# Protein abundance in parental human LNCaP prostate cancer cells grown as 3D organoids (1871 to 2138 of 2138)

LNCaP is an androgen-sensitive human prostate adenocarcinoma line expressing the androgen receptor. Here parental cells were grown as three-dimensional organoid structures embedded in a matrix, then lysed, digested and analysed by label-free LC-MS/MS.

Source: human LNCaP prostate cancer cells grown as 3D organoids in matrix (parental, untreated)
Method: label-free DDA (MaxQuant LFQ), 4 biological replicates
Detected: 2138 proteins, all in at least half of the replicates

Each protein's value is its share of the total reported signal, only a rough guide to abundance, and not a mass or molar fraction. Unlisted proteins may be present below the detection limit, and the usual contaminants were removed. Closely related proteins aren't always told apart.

| symbol | description | abundance (ppm) | found in |
| --- | --- | --- | --- |
| PDF | Peptide deformylase, mitochondrial | 31 | 3/4 |
| COTL1 | Coactosin-like protein | 31 | 2/4 |
| XPNPEP3 | Xaa-Pro aminopeptidase 3 | 31 | 2/4 |
| XPO5 | Exportin-5 | 30 | 4/4 |
| NFS1 | Cysteine desulfurase | 30 | 4/4 |
| PUS1 | Pseudouridylate synthase 1 homolog | 30 | 3/4 |
| SEPTIN3 | Neuronal-specific septin-3 | 30 | 3/4 |
| CHID1 | Chitinase domain-containing protein 1 | 30 | 4/4 |
| MRPL28 | Large ribosomal subunit protein bL28m | 30 | 3/4 |
| EMG1 | Ribosomal RNA small subunit methyltransferase NEP1 | 30 | 2/4 |
| EXOSC1 | Exosome complex component CSL4 | 30 | 3/4 |
| CFL2 | Cofilin-2 | 30 | 4/4 |
| DNAJC11 | DnaJ homolog subfamily C member 11 | 30 | 2/4 |
| UTP4 | U3 small nucleolar RNA-associated protein 4 homolog | 30 | 3/4 |
| BIN1 | Myc box-dependent-interacting protein 1 | 30 | 3/4 |
| ACAD8 | Isobutyryl-CoA dehydrogenase, mitochondrial | 30 | 3/4 |
| EMC8 | ER membrane protein complex subunit 8 | 29 | 3/4 |
| NFKB1 | Nuclear factor NF-kappa-B p105 subunit | 29 | 3/4 |
| YLPM1 | YLP motif-containing protein 1 | 29 | 4/4 |
| TPD52L1 | Tumor protein D53 | 29 | 4/4 |
| CORO7/PAM16 | Coronin-7 | 29 | 3/4 |
| MRPS33 | Small ribosomal subunit protein mS33 | 29 | 3/4 |
| DDX50 | ATP-dependent RNA helicase DDX50 | 29 | 4/4 |
| GLYATL1 | Glycine N-acyltransferase-like protein 1 | 29 | 3/4 |
| SPCS3 | Signal peptidase complex subunit 3 | 29 | 2/4 |
| CMAS | N-acylneuraminate cytidylyltransferase | 29 | 2/4 |
| FIP1L1 | Pre-mRNA 3'-end-processing factor FIP1 | 29 | 3/4 |
| UTP14A | U3 small nucleolar RNA-associated protein 14 homolog A | 29 | 4/4 |
| GOLIM4 | Golgi integral membrane protein 4 | 28 | 3/4 |
| MCFD2 | Multiple coagulation factor deficiency protein 2 | 28 | 2/4 |
| CARS2 | Probable cysteine--tRNA ligase, mitochondrial | 28 | 2/4 |
| RFC5 | Replication factor C subunit 5 | 28 | 4/4 |
| RNF40 | E3 ubiquitin-protein ligase BRE1B | 27 | 2/4 |
| TMPRSS2 | Transmembrane protease serine 2 | 27 | 3/4 |
| CUL3 | Cullin-3 | 27 | 4/4 |
| PRPF3 | U4/U6 small nuclear ribonucleoprotein Prp3 | 27 | 2/4 |
| TRMT1L | tRNA (guanine(27)-N(2))-dimethyltransferase | 26 | 4/4 |
| SLC35E1 | Solute carrier family 35 member E1 | 26 | 3/4 |
| COA7 | Cytochrome c oxidase assembly factor 7 | 26 | 2/4 |
| STT3B | Dolichyl-diphosphooligosaccharide--protein glycosyltransferase subunit STT3B | 26 | 3/4 |
| MGMT | Methylated-DNA--protein-cysteine methyltransferase | 26 | 2/4 |
| THOC6 | THO complex subunit 6 | 26 | 4/4 |
| GFM2 | Ribosome-releasing factor 2, mitochondrial | 26 | 4/4 |
| MRPL2 | Large ribosomal subunit protein uL2m | 26 | 2/4 |
| FKBP15 | FK506-binding protein 15 | 26 | 2/4 |
| STXBP2 | Syntaxin-binding protein 2 | 26 | 3/4 |
| BRCC3 | Lys-63-specific deubiquitinase BRCC36 | 26 | 2/4 |
| PRKAR2B | cAMP-dependent protein kinase type II-beta regulatory subunit | 26 | 3/4 |
| UGP2 | UTP--glucose-1-phosphate uridylyltransferase | 26 | 2/4 |
| GNG12 | Guanine nucleotide-binding protein G(I)/G(S)/G(O) subunit gamma-12 | 25 | 3/4 |
| EDC3 | Enhancer of mRNA-decapping protein 3 | 25 | 3/4 |
| TERF2IP | Telomeric repeat-binding factor 2-interacting protein 1 | 25 | 3/4 |
| LRSAM1 | E3 ubiquitin-protein ligase LRSAM1 | 25 | 2/4 |
| PPP1R10 | Serine/threonine-protein phosphatase 1 regulatory subunit 10 | 25 | 4/4 |
| NUP107 | Nuclear pore complex protein Nup107 | 25 | 3/4 |
| GMPR2 | GMP reductase 2 | 24 | 3/4 |
| OCLN | Occludin | 24 | 3/4 |
| WDR75 | WD repeat-containing protein 75 | 24 | 3/4 |
| MAP2K3 | Dual specificity mitogen-activated protein kinase kinase 3 | 24 | 3/4 |
| NUFIP2 | FMR1-interacting protein NUFIP2 | 24 | 3/4 |
| YES1/SRC | Tyrosine-protein kinase Yes | 24 | 3/4 |
| CTNNBL1 | Beta-catenin-like protein 1 | 23 | 2/4 |
| RCL1 | RNA 3'-terminal phosphate cyclase-like protein | 23 | 3/4 |
| TRUB1 | Pseudouridylate synthase TRUB1 | 23 | 2/4 |
| EIF2B2 | Translation initiation factor eIF2B subunit beta | 23 | 4/4 |
| STAT3 | Signal transducer and activator of transcription 3 | 23 | 2/4 |
| KLC1 | Kinesin light chain 1 | 23 | 3/4 |
| EIF2B4 | Translation initiation factor eIF2B subunit delta | 23 | 2/4 |
| HBS1L | HBS1-like protein | 23 | 3/4 |
| PRPSAP1 | Phosphoribosyl pyrophosphate synthase-associated protein 1 | 23 | 3/4 |
| HS1BP3 | HCLS1-binding protein 3 | 23 | 3/4 |
| MCAT | Malonyl-CoA-acyl carrier protein transacylase, mitochondrial | 23 | 2/4 |
| PSMG1 | Proteasome assembly chaperone 1 | 23 | 2/4 |
| GCAT | 2-amino-3-ketobutyrate coenzyme A ligase, mitochondrial | 23 | 3/4 |
| RAB11B | Ras-related protein Rab-11B | 23 | 2/4 |
| RRP1B | Ribosomal RNA processing protein 1 homolog B | 23 | 2/4 |
| COL4A5/COL4A1 | Collagen alpha-5(IV) chain | 23 | 3/4 |
| CBR4 | 3-oxoacyl-[acyl-carrier-protein] reductase | 22 | 2/4 |
| MSI2 | RNA-binding protein Musashi homolog 2 | 22 | 2/4 |
| BCKDHB | 2-oxoisovalerate dehydrogenase subunit beta, mitochondrial | 22 | 3/4 |
| TAOK3 | Serine/threonine-protein kinase TAO3 | 22 | 2/4 |
| GALK1 | Galactokinase | 22 | 2/4 |
| GALNT3 | Polypeptide N-acetylgalactosaminyltransferase 3 | 22 | 3/4 |
| GLTP | Glycolipid transfer protein | 22 | 3/4 |
| PARN | Poly(A)-specific ribonuclease PARN | 22 | 2/4 |
| UBR5 | E3 ubiquitin-protein ligase UBR5 | 22 | 2/4 |
| IK | Protein Red | 22 | 3/4 |
| CRIP2 | Cysteine-rich protein 2 | 22 | 3/4 |
| SCPEP1 | Retinoid-inducible serine carboxypeptidase | 22 | 2/4 |
| GRK2 | Beta-adrenergic receptor kinase 1 | 22 | 3/4 |
| AR | Androgen receptor | 21 | 3/4 |
| ATP6AP2 | Renin receptor | 21 | 2/4 |
| SAE1 | SUMO-activating enzyme subunit 1 | 21 | 2/4 |
| IPO4 | Importin-4 | 21 | 3/4 |
| RRM2 | Ribonucleoside-diphosphate reductase subunit M2 | 21 | 3/4 |
| NACC1 | Nucleus accumbens-associated protein 1 | 21 | 2/4 |
| OGFR | Opioid growth factor receptor | 21 | 3/4 |
| MRPS6 | Small ribosomal subunit protein bS6m | 21 | 3/4 |
| APOO | MICOS complex subunit MIC26 | 21 | 2/4 |
| UBA5 | Ubiquitin-like modifier-activating enzyme 5 | 21 | 4/4 |
| AASDHPPT | L-aminoadipate-semialdehyde dehydrogenase-phosphopantetheinyl transferase | 21 | 4/4 |
| RBBP9 | Serine hydrolase RBBP9 | 21 | 3/4 |
| PHAX | Phosphorylated adapter RNA export protein | 20 | 2/4 |
| TIMM23/TIMM23B | Mitochondrial import inner membrane translocase subunit Tim23 | 20 | 2/4 |
| MTX1 | Metaxin-1 | 20 | 2/4 |
| SULT1A1/SULT1A2/SULT1A4/… | Sulfotransferase 1A1 | 20 | 3/4 |
| UFSP2 | Ufm1-specific protease 2 | 20 | 3/4 |
| RER1 | Protein RER1 | 20 | 2/4 |
| GUSB | Beta-glucuronidase | 20 | 2/4 |
| MTREX | Exosome RNA helicase MTR4 | 20 | 2/4 |
| SLC4A7 | Sodium bicarbonate cotransporter 3 | 20 | 4/4 |
| HIGD1A | HIG1 domain family member 1A, mitochondrial | 20 | 3/4 |
| ZMPSTE24 | CAAX prenyl protease 1 homolog | 20 | 2/4 |
| SLC25A12 | Electrogenic aspartate/glutamate antiporter SLC25A12, mitochondrial | 20 | 3/4 |
| HACD2 | Very-long-chain (3R)-3-hydroxyacyl-CoA dehydratase 2 | 20 | 4/4 |
| C19orf53 | Leydig cell tumor 10 kDa protein homolog | 20 | 2/4 |
| ABCC1 | Multidrug resistance-associated protein 1 | 19 | 4/4 |
| PUS7 | Pseudouridylate synthase 7 homolog | 19 | 2/4 |
| MAZ | Myc-associated zinc finger protein | 19 | 4/4 |
| SETD7 | Histone-lysine N-methyltransferase SETD7 | 19 | 3/4 |
| GLS | Glutaminase kidney isoform, mitochondrial | 19 | 3/4 |
| NEMF | Ribosome quality control complex subunit NEMF | 19 | 3/4 |
| NSA2 | Ribosome biogenesis protein NSA2 homolog | 19 | 2/4 |
| SOAT1 | Sterol O-acyltransferase 1 | 19 | 4/4 |
| MRPS25 | Small ribosomal subunit protein mS25 | 19 | 2/4 |
| DNTTIP2 | Deoxynucleotidyltransferase terminal-interacting protein 2 | 19 | 2/4 |
| PAF1 | RNA polymerase II-associated factor 1 homolog | 18 | 2/4 |
| PRPS2 | Ribose-phosphate pyrophosphokinase 2 | 18 | 2/4 |
| AKAP1 | A-kinase anchor protein 1, mitochondrial | 18 | 2/4 |
| TPMT | Thiopurine S-methyltransferase | 18 | 2/4 |
| FAM3C | Protein FAM3C | 18 | 2/4 |
| TMEM165 | Putative divalent cation/proton antiporter TMEM165 | 18 | 3/4 |
| MAK16 | Protein MAK16 homolog | 18 | 3/4 |
| GATAD2B | Transcriptional repressor p66-beta | 18 | 2/4 |
| NUP37 | Nucleoporin Nup37 | 18 | 3/4 |
| RAB21 | Ras-related protein Rab-21 | 18 | 2/4 |
| SMARCC1 | SWI/SNF complex subunit SMARCC1 | 18 | 2/4 |
| AGFG1 | Arf-GAP domain and FG repeat-containing protein 1 | 18 | 3/4 |
| FAM98A | Protein FAM98A | 18 | 2/4 |
| NUP153 | Nuclear pore complex protein Nup153 | 18 | 4/4 |
| NUBP2 | Cytosolic Fe-S cluster assembly factor NUBP2 | 18 | 2/4 |
| SNRPB2 | U2 small nuclear ribonucleoprotein B'' | 18 | 2/4 |
| PIH1D1 | PIH1 domain-containing protein 1 | 18 | 2/4 |
| ANAPC7 | Anaphase-promoting complex subunit 7 | 18 | 2/4 |
| NCOA5 | Nuclear receptor coactivator 5 | 18 | 2/4 |
| FADS1 | Acyl-CoA (8-3)-desaturase | 17 | 2/4 |
| RRP8 | Ribosomal RNA-processing protein 8 | 17 | 2/4 |
| YTHDC1 | YTH domain-containing protein 1 | 17 | 3/4 |
| MTA2 | Metastasis-associated protein MTA2 | 17 | 3/4 |
| TMEM256 | Transmembrane protein 256 | 17 | 2/4 |
| GM2A | Ganglioside GM2 activator | 17 | 2/4 |
| TM9SF1 | Transmembrane 9 superfamily member 1 | 17 | 2/4 |
| FSCN1 | Fascin | 17 | 2/4 |
| MRPS24 | Small ribosomal subunit protein uS3m | 17 | 2/4 |
| DDX56 | Probable ATP-dependent RNA helicase DDX56 | 17 | 2/4 |
| UBL5 | Ubiquitin-like protein 5 | 16 | 2/4 |
| PTGFRN | Prostaglandin F2 receptor negative regulator | 16 | 2/4 |
| PCCA | Propionyl-CoA carboxylase alpha chain, mitochondrial | 16 | 2/4 |
| SYNCRIP | Heterogeneous nuclear ribonucleoprotein Q | 16 | 2/4 |
| GCA | Grancalcin | 16 | 2/4 |
| IRGQ | Immunity-related GTPase family Q protein | 16 | 3/4 |
| NFU1 | NFU1 iron-sulfur cluster scaffold homolog, mitochondrial | 16 | 2/4 |
| FAM114A2 | Protein FAM114A2 | 16 | 2/4 |
| BUD31 | Protein BUD31 homolog | 16 | 3/4 |
| TANC1 | Protein TANC1 | 16 | 4/4 |
| RNF126 | E3 ubiquitin-protein ligase RNF126 | 16 | 2/4 |
| MSMO1 | Methylsterol monooxygenase 1 | 16 | 2/4 |
| STRN3 | Striatin-3 | 16 | 2/4 |
| GALK2 | N-acetylgalactosamine kinase | 15 | 3/4 |
| NXF1 | Nuclear RNA export factor 1 | 15 | 2/4 |
| HINT3 | Adenosine 5'-monophosphoramidase HINT3 | 15 | 2/4 |
| SMARCA4 | SWI/SNF-related matrix-associated actin-dependent regulator of chromatin subfamily A member 4 | 15 | 2/4 |
| TMED1 | Transmembrane emp24 domain-containing protein 1 | 15 | 2/4 |
| ARIH1 | E3 ubiquitin-protein ligase ARIH1 | 15 | 2/4 |
| RBM12B | RNA-binding protein 12B | 15 | 4/4 |
| LBR | Delta(14)-sterol reductase LBR | 15 | 3/4 |
| HDHD2 | Haloacid dehalogenase-like hydrolase domain-containing protein 2 | 15 | 2/4 |
| CRYZL1 | Quinone oxidoreductase-like protein 1 | 15 | 2/4 |
| THOC1 | THO complex subunit 1 | 14 | 2/4 |
| ABI1 | Abl interactor 1 | 14 | 2/4 |
| RGS10 | Regulator of G-protein signaling 10 | 14 | 3/4 |
| NEDD8-MDP1 | Magnesium-dependent phosphatase 1 | 14 | 2/4 |
| ST14 | Suppressor of tumorigenicity 14 protein | 14 | 2/4 |
| HNRNPA3 | Heterogeneous nuclear ribonucleoprotein A3 | 14 | 2/4 |
| RAE1 | mRNA export factor RAE1 | 14 | 2/4 |
| REPIN1 | DNA-binding protein REPIN1 | 14 | 2/4 |
| CNOT1 | CCR4-NOT transcription complex subunit 1 | 14 | 2/4 |
| TUBA1C | Tubulin alpha-1C chain | 13 | 2/4 |
| LCP1 | Plastin-2 | 13 | 2/4 |
| MRPL32 | Large ribosomal subunit protein bL32m | 13 | 2/4 |
| LSM14A | Protein LSM14 homolog A | 13 | 2/4 |
| THOC7 | THO complex subunit 7 | 13 | 2/4 |
| ZNF638 | Zinc finger protein 638 | 13 | 3/4 |
| TK2 | Thymidine kinase 2, mitochondrial | 13 | 3/4 |
| PPP6C | Serine/threonine-protein phosphatase 6 catalytic subunit | 12 | 2/4 |
| TIMMDC1 | Complex I assembly factor TIMMDC1, mitochondrial | 12 | 2/4 |
| RRP1 | Ribosomal RNA processing protein 1 homolog A | 12 | 2/4 |
| HNRNPLL | Heterogeneous nuclear ribonucleoprotein L-like | 12 | 4/4 |
| GIGYF2 | GRB10-interacting GYF protein 2 | 12 | 2/4 |
| ZNG1E/ZNG1C/ZNG1A | Zinc-regulated GTPase metalloprotein activator 1E | 12 | 2/4 |
| CDK9 | Cyclin-dependent kinase 9 | 12 | 2/4 |
| CUL2 | Cullin-2 | 12 | 2/4 |
| GTF2H2C/GTF2H2 | General transcription factor IIH subunit 2-like protein | 12 | 3/4 |
| RAB3GAP2 | Rab3 GTPase-activating protein non-catalytic subunit | 12 | 2/4 |
| ACADVL | Very long-chain specific acyl-CoA dehydrogenase, mitochondrial | 12 | 3/4 |
| GLMN | Glomulin | 12 | 2/4 |
| IST1 | IST1 homolog | 12 | 2/4 |
| LGALS3BP | Galectin-3-binding protein | 12 | 3/4 |
| EXOSC5 | Exosome complex component RRP46 | 12 | 2/4 |
| ARF5 | ADP-ribosylation factor 5 | 12 | 2/4 |
| NOL9 | Polynucleotide 5'-hydroxyl-kinase NOL9 | 11 | 2/4 |
| ANKZF1 | tRNA endonuclease ANKZF1 | 11 | 2/4 |
| ADPRS | ADP-ribosylhydrolase ARH3 | 11 | 2/4 |
| UTP3 | Something about silencing protein 10 | 11 | 2/4 |
| GTF2E2 | Transcription initiation factor IIE subunit beta | 11 | 2/4 |
| BPNT2 | Golgi-resident adenosine 3',5'-bisphosphate 3'-phosphatase | 11 | 2/4 |
| MAX | Protein max | 11 | 3/4 |
| PTMA | Prothymosin alpha | 11 | 2/4 |
| CDK11B | Cyclin-dependent kinase 11B | 11 | 2/4 |
| GOLGA2 | Golgin subfamily A member 2 | 10 | 3/4 |
| COPS7A | COP9 signalosome complex subunit 7a | 10 | 2/4 |
| HEATR1 | HEAT repeat-containing protein 1 | 10 | 2/4 |
| SURF6 | Surfeit locus protein 6 | 10 | 3/4 |
| DAP | Death-associated protein 1 | 10 | 4/4 |
| ATP6AP1 | V-type proton ATPase subunit S1 | 9.9 | 2/4 |
| PELO | Protein pelota homolog | 9.7 | 2/4 |
| CUSTOS | Protein CUSTOS | 9.7 | 2/4 |
| RAP1GDS1 | Rap1 GTPase-GDP dissociation stimulator 1 | 9.6 | 2/4 |
| CPSF1 | Cleavage and polyadenylation specificity factor subunit 1 | 9.6 | 2/4 |
| NAAA | N-acylethanolamine-hydrolyzing acid amidase | 9.3 | 3/4 |
| ALDH5A1 | Succinate-semialdehyde dehydrogenase, mitochondrial | 9 | 3/4 |
| SNAP29 | Synaptosomal-associated protein 29 | 8.9 | 2/4 |
| PRRC2C | Protein PRRC2C | 8.7 | 2/4 |
| GLYR1 | Cytokine-like nuclear factor N-PAC | 8.5 | 2/4 |
| RBM47 | RNA-binding protein 47 | 8.2 | 2/4 |
| SUN1 | SUN domain-containing protein 1 | 8.2 | 3/4 |
| NHSL3 | NHS-like protein 3 | 7.7 | 3/4 |
| DIMT1 | Dimethyladenosine transferase | 7.7 | 2/4 |
| PPP2R5D | Serine/threonine-protein phosphatase 2A 56 kDa regulatory subunit delta isoform | 7.7 | 2/4 |
| POGZ | Pogo transposable element with ZNF domain | 7.6 | 3/4 |
| TIMM17A | Mitochondrial import inner membrane translocase subunit Tim17-A | 7.4 | 2/4 |
| PTPN1 | Tyrosine-protein phosphatase non-receptor type 1 | 7.3 | 2/4 |
| SIN3A | Paired amphipathic helix protein Sin3a | 6.8 | 2/4 |
| MECP2 | Methyl-CpG-binding protein 2 | 6.7 | 2/4 |
| ANKHD1 | Ankyrin repeat and KH domain-containing protein 1 | 6.7 | 2/4 |
| GLUL | Glutamine synthetase | 6.4 | 2/4 |
| DDX52 | Probable ATP-dependent RNA helicase DDX52 | 6.4 | 2/4 |
| MECR | Enoyl-[acyl-carrier-protein] reductase, mitochondrial | 6.2 | 2/4 |
| SMPD4 | Sphingomyelin phosphodiesterase 4 | 6 | 2/4 |
| MAP4K4 | Mitogen-activated protein kinase kinase kinase kinase 4 | 6 | 4/4 |
| CHAMP1 | Chromosome alignment-maintaining phosphoprotein 1 | 5.9 | 4/4 |
| CLASP2 | CLIP-associating protein 2 | 5.9 | 3/4 |
| MMTAG2 | Multiple myeloma tumor-associated protein 2 | 5.8 | 2/4 |
| PCCB | Propionyl-CoA carboxylase beta chain, mitochondrial | 5.8 | 2/4 |
| COMMD9 | COMM domain-containing protein 9 | 5.6 | 2/4 |
| PRR36 | Proline-rich protein 36 | 5.3 | 2/4 |
| AKAP8 | A-kinase anchor protein 8 | 5.3 | 4/4 |
| SETD3 | Actin-histidine N-methyltransferase | 4.9 | 2/4 |
| SCLY | Selenocysteine lyase | 4.6 | 3/4 |
| TMEM132A | Transmembrane protein 132A | 4 | 4/4 |
| CTCF | Transcriptional repressor CTCF | 3.6 | 2/4 |
| NFXL1 | NF-X1-type zinc finger protein NFXL1 | 3.5 | 2/4 |
| CLUH | Clustered mitochondria protein homolog | 2.9 | 3/4 |
| NOC4L | Nucleolar complex protein 4 homolog | 2.1 | 2/4 |
| CHD1 | Chromodomain-helicase-DNA-binding protein 1 | 1.9 | 3/4 |
| ZNF143 | Zinc finger protein 143 | 1.9 | 3/4 |
| BIRC6 | Dual E2 ubiquitin-conjugating enzyme/E3 ubiquitin-protein ligase BIRC6 | 0.9 | 2/4 |
| CBX4 | E3 SUMO-protein ligase CBX4 | 0.77 | 3/4 |